Homo sapiens B4DRW8 – Pitrilysin metalloproteinase 1

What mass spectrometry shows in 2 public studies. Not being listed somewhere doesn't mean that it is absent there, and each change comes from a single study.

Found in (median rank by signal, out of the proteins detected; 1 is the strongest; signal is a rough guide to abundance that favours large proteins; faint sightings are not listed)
  interventricular septum	rank 2200 of 5400 (1 study)
  KCNR cells	rank 3200 of 8700 (1 study)
  Mast97 cells	rank 3300 of 8700 (1 study)
  MAST109 cells	rank 3400 of 8700 (1 study)